# Canis lupus RNASET2 Uncharacterized protein [F1PSV4]

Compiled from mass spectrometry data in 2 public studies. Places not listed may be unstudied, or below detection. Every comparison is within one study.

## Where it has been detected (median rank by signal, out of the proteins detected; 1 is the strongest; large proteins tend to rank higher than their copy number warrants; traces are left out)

- cerebrospinal fluid  rank 390 of 1000 (1 study)
- endothelial colony-forming cells  rank 1600 of 7200 (1 study)

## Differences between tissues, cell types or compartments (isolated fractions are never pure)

- SEC fraction 3 (EV-enriched) vs intact CSF [pooled cerebrospinal fluid from dogs]: 54× lower (n=3)